**Uncharacterized protein, isoform P (CG6043), Drosophila melanogaster [Q9VK08]**

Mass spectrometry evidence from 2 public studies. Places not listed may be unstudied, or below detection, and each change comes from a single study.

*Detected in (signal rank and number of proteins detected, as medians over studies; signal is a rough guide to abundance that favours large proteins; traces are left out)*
head | no. 2300 of 5300 (1 study)

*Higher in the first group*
salm knockdown vs wild type, in indirect flight muscles of adult Drosophila melanogaster: 4.9× (n=2)

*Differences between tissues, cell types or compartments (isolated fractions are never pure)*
jump muscle vs flight muscle, in Drosophila melanogaster: 4.6× higher (n=2)